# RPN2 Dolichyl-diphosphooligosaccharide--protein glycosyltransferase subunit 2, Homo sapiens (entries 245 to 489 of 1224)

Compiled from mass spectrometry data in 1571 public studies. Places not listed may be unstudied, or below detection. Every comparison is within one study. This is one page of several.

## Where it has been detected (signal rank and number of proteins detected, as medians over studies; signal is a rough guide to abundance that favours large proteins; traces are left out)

- macrophages [#300 of 3600 (2 studies, 230 to 370)]
- SD-1 cells [#380 of 5700 (1 study)]
- MRC-5 cells (Homo sapiens with Simian adenovirus Y25 with Severe acute respiratory syndrome coronavirus 2) [#380 of 5900 (1 study)]
- endometrial organoids [#160 of 1100 (1 study)]
- esophageal epithelium [#250 of 2500 (1 study)]
- 2102Ep cells [#280 of 3200 (1 study)]
- leukemic stem/progenitor cells [#440 of 7800 (1 study)]
- NCH82 cells [#260 of 2600 (1 study)]
- KURAMOCHI cells [#360 of 5100 (1 study)]
- brain microvascular endothelial cells [#350 of 4900 (5 studies, 230 to 610)]
- induced pluripotent stem cells [#420 of 7000 (20 studies, middle half 340 to 530)]
- THP-1 cells [#340 of 4400 (20 studies, middle half 240 to 470)]
- Flp-In T-REx 293 cells [#460 of 8300 (1 study)]
- SCaBER cells [#370 of 5400 (1 study)]
- N/TERT keratinocytes [#350 of 4700 (1 study)]
- SK-N-BE(2) cells (Homo sapiens with Human alphaherpesvirus 3) [#380 of 5600 (1 study)]
- SKOV3-IP1 cells [#410 of 6300 (1 study)]
- transplanted colon organoids [#360 of 4700 (1 study)]
- monocyte-derived macrophages [#320 of 3900 (10 studies, middle half 300 to 470)]
- NCI-H1568 cells [#440 of 7200 (1 study)]
- SK-MEL-2 cells [#420 of 6600 (1 study)]
- HFF-1 cells [#360 of 4700 (4 studies, 120 to 710)]
- cholangiocytes [#450 of 7500 (1 study)]
- MDA-MB-415 cells [#330 of 4000 (1 study)]
- testis [#330 of 3900 (2 studies, 320 to 330)]
- UM-UC-3 cells [#340 of 4100 (2 studies, 290 to 380)]
- myotubes [#260 of 2500 (3 studies, 200 to 410)]
- CD4+ T cells [#460 of 7700 (3 studies, 360 to 480)]
- pluripotent stem cells [#400 of 5600 (1 study)]
- fibroblasts [#400 of 5700 (6 studies, 61 to 750)]
- RCC4 cells [#420 of 6300 (1 study)]
- 293T cells [#390 of 5400 (2 studies, 310 to 480)]
- metastatic pancreatic ductal adenocarcinoma tumor [#450 of 7000 (1 study)]
- jaw bone [#73 of 190 (1 study)]
- Huh7 cells (Homo sapiens with SARS coronavirus) [#430 of 6500 (1 study)]
- coronary artery smooth muscle cells [#330 of 3800 (1 study)]
- kidney tubular epithelial cells [#520 of 9200 (1 study)]
- gingival fibroblasts (Homo sapiens with Human alphaherpesvirus 1) [#390 of 5200 (1 study)]
- liver metastasis [#450 of 7000 (1 study)]
- A549 cells (Homo sapiens with Influenza A virus) [#450 of 7100 (4 studies, 270 to 580)]
- NT2 cells [#420 of 6100 (2 studies, 420 to 430)]
- IMR-90 cells [#470 of 7500 (1 study)]
- adipose tissue mast cells [#300 of 3000 (1 study)]
- astrocytes (Homo sapiens with Human immunodeficiency virus 1 with Severe acute respiratory syndrome coronavirus 2) [#410 of 5600 (1 study)]
- meibomian gland carcinoma cells [#330 of 3800 (1 study)]
- myoblasts [#280 of 2700 (2 studies, 200 to 360)]
- olfactory mucosa [#320 of 3300 (1 study)]
- liver spheroids [#330 of 3700 (2 studies, 300 to 360)]
- SK-OV-3 cells [#380 of 4800 (3 studies, 320 to 600)]
- colorectal cancer organoids [#370 of 4600 (4 studies, 220 to 390)]
- LPS141 cells [#450 of 6600 (1 study)]
- bronchial epithelial cells (Homo sapiens with Severe acute respiratory syndrome coronavirus 2) [#400 of 5400 (1 study)]
- SU-DIPGXIII cells [#280 of 2600 (1 study)]
- pelvis [#410 of 5400 (1 study)]
- BLM cells [#480 of 7700 (1 study)]
- mesangial cells [#460 of 6800 (1 study)]
- bronchial epithelial cells (Homo sapiens with Severe acute respiratory syndrome-related coronavirus) [#410 of 5400 (1 study)]
- SK-MEL-147 cells [#500 of 8000 (1 study)]
- SW480 cells [#450 of 6500 (9 studies, middle half 400 to 660)]
- KGN cells [#360 of 4100 (3 studies, 310 to 370)]
- BxPC-3 cells [#320 of 3300 (3 studies, 320 to 440)]
- mobilized peripheral blood CD34+ cells [#510 of 8300 (1 study)]
- A549 cells (Homo sapiens with Influenza B virus) [#410 of 5300 (1 study)]
- iPSC-derived cardiomyocytes [#380 of 4600 (8 studies, middle half 290 to 460)]
- T24 cells [#430 of 5700 (3 studies, 210 to 500)]
- colorectal adenoma [#410 of 5200 (2 studies, 330 to 490)]
- MDA-MB-468 cells [#420 of 5600 (5 studies, 270 to 800)]
- synovial membrane [#470 of 7000 (1 study)]
- bone marrow [#350 of 3800 (2 studies, 330 to 380)]
- urothelial tumor cells [#350 of 3700 (1 study)]
- THP-1 macrophages [#360 of 4000 (10 studies, middle half 320 to 540)]
- pancreatic stellate cells [#370 of 4200 (1 study)]
- epidermal keratinocytes [#310 of 2900 (3 studies, 140 to 1400)]
- skin mast cells [#310 of 2900 (1 study)]
- iPSC-derived neurons [#470 of 6800 (6 studies, 380 to 740)]
- urothelial tumoroids [#360 of 3800 (1 study)]
- astrocytes (Homo sapiens with Severe acute respiratory syndrome coronavirus 2) [#430 of 5600 (1 study)]
- SKM-1 cells [#450 of 6000 (1 study)]
- SW620 cells [#410 of 5000 (6 studies, 200 to 1200)]
- WI-38 cells [#290 of 2500 (1 study)]
- DU145 cells [#460 of 6200 (2 studies, 430 to 480)]
- HPNE cells [#410 of 4900 (1 study)]
- adrenal gland [#460 of 6300 (3 studies, 270 to 610)]
- fibroblasts (Homo sapiens with human cytomegalovirus) [#470 of 6600 (1 study)]
- SK-HEP-1 cells [#350 of 3600 (1 study)]
- ARPE-19 cells [#470 of 6600 (2 studies, 350 to 590)]
- 293T cells (Homo sapiens with Severe acute respiratory syndrome coronavirus 2) [#510 of 7600 (1 study)]
- iPSC-derived macrophages [#400 of 4500 (4 studies, 300 to 880)]
- HMy2.C1R cells [#520 of 7700 (1 study)]
- foreskin fibroblasts [#320 of 3000 (3 studies, 190 to 740)]
- A549-ACE2 cells [#450 of 5700 (3 studies, 360 to 640)]
- HUVEC-CS cells [#460 of 5900 (1 study)]
- HCC1937 cells [#380 of 4100 (1 study)]
- HFFF2 cells (Homo sapiens with Human betaherpesvirus 5) [#490 of 6800 (1 study)]
- bone marrow mesenchymal progenitor cells [#350 of 3500 (1 study)]
- OVCAR-3 cells [#510 of 7300 (3 studies, 200 to 600)]
- OVCAR-8 cells [#460 of 6000 (3 studies, 350 to 570)]
- H226 cells [#330 of 3100 (1 study)]
- IGROV1 cells [#430 of 5200 (1 study)]
- 1321N1 cells [#620 of 11000 (1 study)]
- mature scar [#220 of 1400 (1 study)]
- HFFF-TERT fibroblasts (Homo sapiens with human cytomegalovirus) [#460 of 5800 (1 study)]
- pancreatic tumor [#430 of 5100 (4 studies, 230 to 820)]
- H1975 cells [#330 of 3000 (1 study)]
- THP-1 cells (Homo sapiens with Semliki Forest virus) [#420 of 4900 (1 study)]
- SF188 cells [#320 of 2800 (1 study)]
- cortical plate [#310 of 2600 (1 study)]
- cerebral organoids [#450 of 5400 (9 studies, middle half 310 to 830)]
- astrocytes [#380 of 4000 (3 studies, 290 to 590)]
- bone marrow stromal cells [#320 of 2800 (2 studies, 190 to 460)]
- OCI-AML5 cells [#470 of 5900 (1 study)]
- UMRC-2 cells [#300 of 2400 (1 study)]
- DKFZ-BT40 cells [#460 of 5600 (1 study)]
- 92-1 cells [#340 of 2900 (1 study)]
- hCMEC/D3 cells [#460 of 5500 (2 studies, 150 to 770)]
- mesenchymal stem cells [#430 of 4800 (4 studies, 120 to 760)]
- thoracic aorta [#510 of 6800 (1 study)]
- sonicate fluid [#330 of 2700 (1 study)]
- iPSC-derived astrocytes (Homo sapiens with JC polyomavirus) [#540 of 7600 (1 study)]
- A549-ACE2 cells (Homo sapiens with Severe acute respiratory syndrome coronavirus 2) [#470 of 5700 (3 studies, 400 to 730)]
- HAP1 cells [#530 of 7000 (12 studies, middle half 420 to 760)]
- bronchial epithelial cells [#380 of 3700 (3 studies, 230 to 850)]
- colon [#420 of 4300 (8 studies, middle half 360 to 500)]
- MEG-01 cells [#540 of 7300 (2 studies, 410 to 670)]
- ERα-CALUX cells [#430 of 4700 (1 study)]
- HCCLM3 cells [#480 of 5800 (1 study)]
- K029A cells [#520 of 6600 (1 study)]
- RPMI-8226 cells [#500 of 6200 (2 studies, 390 to 610)]
- HEL92.1.7 cells [#480 of 5800 (1 study)]
- primary hepatocytes [#450 of 4900 (3 studies, 330 to 500)]
- mature monocyte-derived dendritic cells [#390 of 3800 (1 study)]
- colon goblet cells [#520 of 6800 (1 study)]
- Huh1 cells [#490 of 5900 (2 studies, 320 to 650)]
- trophoblast stem cells [#460 of 5200 (2 studies, 370 to 550)]
- blood platelets [#320 of 2600 (4 studies, 300 to 570)]
- iPSC-derived myoblasts [#480 of 5700 (1 study)]
- OCI-AML2 cells [#470 of 5200 (2 studies, 450 to 480)]
- stem cell-derived cardiomyocyte aggregates [#400 of 4000 (1 study)]
- NCI-H292 cells [#290 of 2000 (1 study)]
- embryonic stem cells [#540 of 7100 (6 studies, 300 to 1500)]
- ileum [#380 of 3500 (1 study)]
- A549-ACE2 cells (Homo sapiens with Severe acute respiratory syndrome-related coronavirus) [#490 of 5700 (1 study)]
- MM.1S cells [#490 of 5600 (8 studies, middle half 420 to 900)]
- EBC-1 cells [#460 of 5000 (2 studies, 360 to 560)]
- umbilical vein endothelial cells [#420 of 4100 (6 studies, 88 to 600)]
- pancreatic β-like cell spheroids [#320 of 2400 (1 study)]
- pericytes (Homo sapiens with Human immunodeficiency virus 1 with Severe acute respiratory syndrome coronavirus 2) [#530 of 6500 (1 study)]
- monocytes [#350 of 2900 (4 studies, 75 to 2100)]
- DLD-1 cells [#410 of 3800 (9 studies, middle half 320 to 510)]
- HBEC3-KT cells [#450 of 4600 (1 study)]
- MRC-5 cells [#390 of 3500 (3 studies, 220 to 740)]
- KM12L4a cells [#500 of 5600 (1 study)]
- SEM cells [#600 of 8100 (1 study)]
- mitral valve [#360 of 3000 (1 study)]
- HCT116 cells [#480 of 5100 (34 studies, middle half 350 to 680)]
- NCI-H1650 cells [#390 of 3300 (1 study)]
- vertebra [#510 of 5700 (1 study)]
- SUM159PT cells [#500 of 5600 (6 studies, 140 to 1400)]
- OCI-AML3 cells [#450 of 4300 (3 studies, 380 to 480)]
- bone marrow-derived mesenchymal stromal cells [#170 of 650 (1 study)]
- colorectal tumor [#430 of 4000 (5 studies, 200 to 590)]
- Caco-2 cells (Homo sapiens with Severe acute respiratory syndrome coronavirus 2) [#490 of 5100 (4 studies, 250 to 1100)]
- KBM-7 cells [#590 of 7500 (1 study)]
- embryo [#240 of 1200 (1 study)]
- neural progenitor cells [#550 of 6500 (4 studies, 400 to 870)]
- endometrium [#430 of 4000 (1 study)]
- coronary artery endothelial cells [#430 of 3900 (4 studies, 200 to 1200)]
- pericytes (Homo sapiens with Severe acute respiratory syndrome coronavirus 2) [#560 of 6500 (1 study)]
- NIH:OVCAR-3 cells [#490 of 4900 (1 study)]
- skull [#450 of 4200 (2 studies, 400 to 500)]
- adipose-derived stem cells [#390 of 3100 (1 study)]
- skin tumor [#410 of 3500 (2 studies, 340 to 490)]
- oocytes [#310 of 1900 (1 study)]
- teratoma [#410 of 3400 (1 study)]
- colon organoids [#410 of 3300 (3 studies, 140 to 1400)]
- EGI-1 cells [#540 of 5800 (1 study)]
- pancreatic tumor stroma [#310 of 1900 (1 study)]
- germinal vesicle oocytes [#550 of 6000 (1 study)]
- A549 cells [#560 of 6200 (30 studies, middle half 380 to 810)]
- SK-N-BE(2) cells [#570 of 6600 (2 studies, 330 to 820)]
- 22Rv1 cells [#500 of 5100 (9 studies, middle half 340 to 1200)]
- iPSC-derived neural cells [#650 of 8300 (1 study)]
- MEL202 R625G-DEG cells [#630 of 7900 (1 study)]
- SNU-387 cells [#560 of 6300 (2 studies, 480 to 650)]
- EA.hy926 cells [#630 of 7900 (2 studies, 210 to 1100)]
- cortical organoids [#500 of 4800 (5 studies, 150 to 960)]
- AML cells [#550 of 5800 (4 studies, 250 to 1300)]
- peripheral blood mononuclear cells [#550 of 5900 (5 studies, 320 to 940)]
- PEER cells [#420 of 3400 (1 study)]
- HEK293 cells [#540 of 5500 (51 studies, middle half 400 to 660)]
- rectal cancer [#460 of 4000 (1 study)]
- Panc 10.05 cells [#540 of 5500 (1 study)]
- dermal microvascular endothelial cells [#590 of 6700 (2 studies, 440 to 740)]
- pancreatic ductal adenocarcinoma cells [#280 of 1400 (1 study)]
- BEAS-2B cells [#360 of 2500 (3 studies, 290 to 860)]
- MCF-7 cells [#470 of 4200 (35 studies, middle half 280 to 640)]
- iPSC-derived retinal pigment epithelium [#630 of 7600 (1 study)]
- sperm [#370 of 2600 (9 studies, middle half 260 to 590)]
- CD34+ hematopoietic stem/progenitor cells [#610 of 7000 (1 study)]
- LNCaP cells [#520 of 5000 (8 studies, middle half 280 to 550)]
- Caki-1 cells [#350 of 2200 (3 studies, 280 to 680)]
- Ewing sarcoma xenograft tumors (Homo sapiens with Mus musculus) [#550 of 5600 (1 study)]
- H292 cells [#300 of 1700 (1 study)]
- Burkitt lymphoma tumor [#520 of 4900 (1 study)]
- keratinocytes [#470 of 4100 (6 studies, 240 to 870)]
- temporal artery [#480 of 4200 (1 study)]
- T47D cells [#480 of 4300 (8 studies, middle half 310 to 660)]
- skin organoid epidermis [#620 of 7100 (1 study)]
- cardiac endothelial cells [#680 of 8400 (1 study)]
- HFFF2 cells [#610 of 6700 (1 study)]
- appendix [#330 of 2000 (1 study)]
- head and neck squamous cell carcinoma tumor [#710 of 9200 (1 study)]
- HFFF-TERT fibroblasts (Homo sapiens with Human betaherpesvirus 5) [#620 of 7000 (2 studies, 320 to 920)]
- SW480 and SW620 cells [#450 of 3700 (1 study)]
- medulloblastoma [#660 of 7700 (2 studies, 400 to 920)]
- Expi293F cells [#440 of 3400 (1 study)]
- A375 cells [#570 of 5800 (15 studies, middle half 390 to 720)]
- renal proximal tubular epithelial cells [#660 of 7500 (1 study)]
- A2780 cells [#590 of 6100 (4 studies, 490 to 2700)]
- DAOY cells [#580 of 5900 (2 studies, 510 to 660)]
- HT-29 cells [#650 of 7100 (6 studies, 280 to 1900)]
- 2-cell embryo [#600 of 6100 (1 study)]
- NCI-H2030 cells [#570 of 5600 (2 studies, 420 to 730)]
- renal proximal tubular epithelial cells (Homo sapiens with BK polyomavirus) [#660 of 7500 (1 study)]
- cardiac microtissue [#440 of 3300 (1 study)]
- ABC-1 cells [#440 of 3300 (1 study)]
- AsPC-1 cells [#490 of 4000 (3 studies, 290 to 520)]
- brainstem organoids [#420 of 3000 (1 study)]
- iPSC-derived cardiomyocyte differentiation culture [#510 of 4400 (1 study)]
- Panc-1 cells [#580 of 5600 (8 studies, middle half 410 to 700)]
- BJ-5ta cells [#620 of 6400 (1 study)]
- ileal surface epithelium [#250 of 1100 (1 study)]
- H460 cells [#540 of 4800 (2 studies, 390 to 690)]
- SiHa cells (Homo sapiens with Human papillomavirus type 16) [#490 of 3900 (1 study)]
- 1BR3-hTERT cells [#680 of 7400 (1 study)]
- A549 cells (Homo sapiens with Simian adenovirus Y25 with Severe acute respiratory syndrome coronavirus 2) [#630 of 6400 (1 study)]
- kidney cortex [#540 of 4600 (2 studies, 530 to 550)]
- prostate cancer cells [#530 of 4500 (4 studies, 170 to 910)]
- ChiPS4 cells [#490 of 3900 (1 study)]
- lymph node [#360 of 2000 (1 study)]
- HEK293A cells [#520 of 4400 (1 study)]
- sputum [#370 of 2200 (2 studies, 280 to 470)]
- alveolar type 2 epithelial cells [#400 of 2600 (1 study)]
- iPSC-derived cortical neurons [#590 of 5500 (2 studies, 580 to 600)]
- BPH1 cells [#320 of 1600 (1 study)]